## TRIM65, E3 ubiquitin-protein ligase TRIM65, Homo sapiens [Q6PJ69] (entries 1 to 150 of 301)

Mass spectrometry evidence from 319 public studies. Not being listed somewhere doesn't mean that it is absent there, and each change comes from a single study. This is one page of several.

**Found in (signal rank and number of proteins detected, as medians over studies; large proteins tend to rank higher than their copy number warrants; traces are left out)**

• OPM-2 cells: rank 2400 of 8100 (1 study)
• SK-MEL-28 cells: rank 2900 of 11000 (1 study)
• LP-1 cells: rank 2500 of 8100 (1 study)
• MD55A3 cells: rank 2500 of 7700 (1 study)
• lung tumor: rank 2400 of 6800 (2 studies, 2100 to 2600)
• Kasumi-1 cells: rank 1900 of 4500 (3 studies, 1900 to 2200)
• bone marrow plasma cells: rank 2400 of 5900 (1 study)
• ME-1 cells: rank 2300 of 5800 (1 study)
• blood: rank 1800 of 3400 (1 study)
• skin-derived mast cells: rank 2000 of 4100 (1 study)
• memory T cells: rank 2400 of 5500 (1 study)
• HL-60 cells: rank 2400 of 5700 (3 studies, 1800 to 4000)
• JeKo-1 cells: rank 2400 of 5500 (1 study)
• HD-MB03 cells: rank 2200 of 4300 (2 studies, 1600 to 2700)
• vertebra bone marrow: rank 2400 of 5400 (1 study)
• EOL-1 cells: rank 2600 of 5900 (1 study)
• QBI-293 cells: rank 2800 of 7000 (1 study)
• CD34+ hematopoietic stem/progenitor cells: rank 2900 of 7000 (1 study)
• PSN1 cells: rank 3300 of 8900 (1 study)
• CD4+ CAR-T cells: rank 2500 of 5100 (1 study)
• glioblastoma cells: rank 3100 of 7200 (1 study)
• IMR-90 cells: rank 3100 of 7500 (1 study)
• HEK293A cells: rank 2400 of 4400 (1 study)
• PLB-985 cells: rank 2800 of 5900 (1 study)
• 1321N1 cells: rank 3800 of 11000 (1 study)
• PEO1 cells: rank 2900 of 6300 (1 study)
• MDA-MB-468 cells: rank 3400 of 8200 (2 studies, 3200 to 3600)
• OCI-AML5 cells: rank 2900 of 5900 (1 study)
• monocyte-derived macrophages: rank 2900 of 5900 (3 studies, 2800 to 3700)
• naive T cells: rank 2800 of 5400 (1 study)
• leukemic stem/progenitor cells: rank 3400 of 7800 (1 study)
• imBMEP-A cells: rank 2300 of 3500 (1 study)
• CD8+ CAR-T cells: rank 3100 of 6400 (1 study)
• lung microvascular endothelial cells: rank 2600 of 4600 (1 study)
• cultured adipocytes: rank 3000 of 6000 (1 study)
• microglia: rank 3300 of 7200 (1 study)
• MV4-11 cells: rank 3200 of 6700 (5 studies, 1400 to 4400)
• SUM159PT cells: rank 3000 of 6000 (2 studies, 2400 to 3600)
• Jurkat cells: rank 3400 of 7500 (9 studies, middle half 2900 to 3800)
• lymphoma cell lines: rank 3800 of 9100 (1 study)
• A549-ACE2 cells (Homo sapiens with Severe acute respiratory syndrome-related coronavirus): rank 3000 of 5700 (1 study)
• T cells: rank 2900 of 5300 (2 studies, 2500 to 3200)
• LS180 cells: rank 4100 of 11000 (1 study)
• HEK293 cells: rank 3300 of 7100 (24 studies, middle half 2600 to 3800)
• RS4;11 cells: rank 3000 of 5800 (1 study)
• HEK293T cells: rank 3400 of 7200 (17 studies, middle half 2700 to 3900)
• KG-1 cells: rank 3100 of 6000 (1 study)
• liver sinusoidal endothelial cells: rank 3300 of 6800 (1 study)
• iPSC-derived cardiomyocytes: rank 3700 of 8600 (2 studies, 1000 to 6400)
• K562 cells: rank 3400 of 7000 (15 studies, middle half 2900 to 3800)
• H460 cells: rank 3300 of 6500 (1 study)
• lentoid bodies: rank 3800 of 8700 (1 study)
• lung adenocarcinoma cells: rank 3400 of 7100 (2 studies, 2700 to 4200)
• OCI-AML3 cells: rank 2700 of 4300 (3 studies, 1900 to 2800)
• umbilical vein endothelial cells: rank 3300 of 6500 (1 study)
• breast tumor: rank 2900 of 4900 (1 study)
• Ramos cells: rank 3400 of 6700 (2 studies, 3300 to 3500)
• KMS-34 cells: rank 2800 of 4700 (1 study)
• A549-ACE2 cells (Homo sapiens with Severe acute respiratory syndrome coronavirus 2): rank 3100 of 5700 (3 studies, 3100 to 3900)
• A549-ACE2 cells: rank 3200 of 5700 (3 studies, 3000 to 4100)
• SKM-1 cells: rank 3300 of 6000 (1 study)
• SK-N-BE(2) cells: rank 3700 of 7600 (1 study)
• intestinal organoid monolayers: rank 3400 of 6300 (1 study)
• NCI-H292 cells: rank 3300 of 6000 (1 study)
• ML-2 cells: rank 3200 of 5800 (1 study)
• H9 embryonic stem cells: rank 2900 of 4600 (1 study)
• SIG-M5 cells: rank 3200 of 5800 (1 study)
• Mono-Mac-6 cells: rank 3300 of 6000 (1 study)
• choroid plexus organoids: rank 3400 of 6300 (1 study)
• HMy2.C1R cells: rank 3800 of 7700 (1 study)
• OCI-AML2 cells: rank 3100 of 5200 (2 studies, 2800 to 3500)
• HEK293 Flp-In cells: rank 4000 of 8400 (1 study)
• U1 cells (Homo sapiens with Human immunodeficiency virus 1): rank 3500 of 6400 (1 study)
• PL-21 cells: rank 3300 of 5700 (1 study)
• mobilized peripheral blood CD34+ cells: rank 4000 of 8300 (1 study)
• MOLM-13 cells: rank 3300 of 5800 (3 studies, 1400 to 5100)
• KG-1a cells: rank 3400 of 6000 (1 study)
• GSC456 glioblastoma stem cells: rank 3700 of 7000 (1 study)
• HEL cells: rank 3300 of 5500 (1 study)
• A375 cells: rank 3500 of 6200 (7 studies, 3100 to 4800)
• SW620 cells: rank 3600 of 6800 (3 studies, 3200 to 4400)
• DU145 cells: rank 3500 of 6200 (2 studies, 3400 to 3500)
• AML blasts: rank 3400 of 5800 (2 studies, 3300 to 3500)
• MOLT-4 cells: rank 3200 of 5000 (1 study)
• Ishikawa cells: rank 3700 of 6800 (1 study)
• TEX cells: rank 3700 of 6800 (1 study)
• MEG-01 cells: rank 3900 of 7400 (1 study)
• U-937 cells: rank 3500 of 6100 (4 studies, 1000 to 4000)
• peripheral blood mononuclear cells: rank 3600 of 6100 (4 studies, 2700 to 3800)
• A431 cells: rank 4100 of 7900 (1 study)
• T-ALL cells: rank 4000 of 7500 (1 study)
• lung: rank 4500 of 9800 (2 studies, 3500 to 5600)
• mesenchymal stem cells: rank 4000 of 7500 (1 study)
• MM.1S cells: rank 3800 of 6800 (5 studies, 3400 to 4100)
• induced pluripotent stem cells: rank 4000 of 7700 (10 studies, middle half 3800 to 4300)
• SD-1 cells: rank 3500 of 5700 (1 study)
• TIG-3 cells: rank 3800 of 6700 (1 study)
• THP-1 cells: rank 3600 of 6100 (5 studies, 1900 to 4200)
• RPMI-8226 cells: rank 3600 of 6200 (2 studies, 2700 to 4500)
• HUVEC: rank 4400 of 8900 (2 studies, 4000 to 4800)
• HCT116 cells: rank 3800 of 6700 (13 studies, middle half 3600 to 4300)
• Flp-In 293 cells: rank 4100 of 7700 (1 study)
• KYSE-270 cells: rank 4300 of 8300 (1 study)
• articular chondrocytes: rank 4000 of 7200 (1 study)
• intestinal organoid monolayers (Homo sapiens with microbial community): rank 3800 of 6300 (1 study)
• MM6 cells: rank 3600 of 5900 (1 study)
• Flp-In T-REx 293 cells: rank 4300 of 8300 (1 study)
• brain microvascular endothelial cells: rank 3600 of 5900 (2 studies, 2500 to 4800)
• UT-7 cells: rank 3600 of 5900 (1 study)
• MCF-7 cells: rank 4200 of 7800 (7 studies, 3700 to 5100)
• Ewing sarcoma cells: rank 4100 of 7300 (1 study)
• lung endothelial cells: rank 4400 of 8500 (1 study)
• colorectal adenoma: rank 3800 of 6300 (2 studies, 2800 to 4800)
• HT-1080 cells: rank 4300 of 8200 (3 studies, 3300 to 4700)
• dermal fibroblasts: rank 4000 of 7100 (2 studies, 2600 to 5400)
• iPSC-derived microglia: rank 3900 of 6700 (2 studies, 3600 to 4200)
• A549-hACE2 cells (Homo sapiens with Severe acute respiratory syndrome coronavirus 2): rank 3900 of 6700 (1 study)
• SKOV3-IP1 cells: rank 3800 of 6300 (1 study)
• Burkitt lymphoma tumor: rank 3400 of 4900 (1 study)
• RKO cells: rank 4200 of 7300 (2 studies, 3600 to 4800)
• bronchial epithelial cells: rank 3600 of 5500 (1 study)
• SCaBER cells: rank 3600 of 5400 (1 study)
• A549 cells: rank 4300 of 7700 (10 studies, middle half 4100 to 4600)
• A549-hACE2 cells: rank 4000 of 6700 (1 study)
• HEL92.1.7 cells: rank 3700 of 5800 (1 study)
• BT-474 cells: rank 4400 of 8000 (2 studies, 2000 to 6700)
• HAP1 cells: rank 4100 of 7100 (8 studies, middle half 4000 to 4700)
• SK-MEL-147 cells: rank 4400 of 8000 (1 study)
• LX-2 cells: rank 4200 of 7300 (2 studies)
• Merkel cell carcinoma xenograft tumor (Homo sapiens with Mus musculus): rank 5100 of 11000 (1 study)
• PC-3 cells: rank 4300 of 7600 (3 studies, 4100 to 4800)
• jejunal enteroids: rank 4000 of 6700 (1 study)
• LM3 cells: rank 3600 of 5300 (1 study)
• OVCAR-8 cells: rank 3900 of 6300 (2 studies, 3700 to 4200)
• LNCaP cells: rank 4400 of 7800 (2 studies, 4000 to 4700)
• SEM cells: rank 4500 of 8100 (1 study)
• KBM-7 cells: rank 4300 of 7500 (1 study)
• T47D cells: rank 3800 of 5900 (3 studies, 3100 to 4700)
• SK-MEL-2 cells: rank 4500 of 8000 (1 study)
• cultured cancer cells: rank 4600 of 8300 (1 study)
• OCI-Ly1 cells: rank 4500 of 7900 (1 study)
• prostate cancer cells: rank 5000 of 9600 (1 study)
• kidney endothelial cells: rank 4700 of 8500 (1 study)
• cardiac endothelial cells: rank 4600 of 8400 (1 study)
• SK-BR-3 cells: rank 3800 of 5700 (2 studies, 3800 to 3900)
• SW480 cells: rank 4400 of 7400 (6 studies, 2800 to 5500)
• A673 cells: rank 4100 of 6300 (1 study)
• OECM-1 cells: rank 4200 of 6700 (1 study)
• HMC3 cells: rank 4600 of 8200 (1 study)
• peripheral blood leukemia cells: rank 3800 of 5500 (1 study)